## BPHL (Biphenyl hydrolase like), Bos taurus

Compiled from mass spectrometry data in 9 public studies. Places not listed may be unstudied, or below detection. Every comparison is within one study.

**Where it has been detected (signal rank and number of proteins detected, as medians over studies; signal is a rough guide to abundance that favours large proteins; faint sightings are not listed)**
- kidney — no. 480 of 5200 (1 study)
- submandibular gland — no. 550 of 3100 (1 study)
- granulosa cells — no. 1200 of 4100 (1 study)
- rumen epithelium — no. 1100 of 3000 (1 study)
- sperm — no. 1000 of 2500 (1 study)
- myoblasts — no. 1700 of 4800 (1 study)
- arcuate nucleus — no. 2100 of 4300 (1 study)

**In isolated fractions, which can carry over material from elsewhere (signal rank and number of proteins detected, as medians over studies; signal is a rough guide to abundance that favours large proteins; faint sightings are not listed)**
- heart, mitochondria — no. 520 of 3500 (1 study)

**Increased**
- conventional differentiation medium vs undifferentiated myoblasts in myoblast medium — primary bovine myoblast lines derived from skeletal muscle and expanded in culture — 2× (n=2)

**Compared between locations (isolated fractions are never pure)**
- ovarian cortex vs ovarian medulla — Bos taurus decellularized extracellular matrix — 1.5× higher (n=10)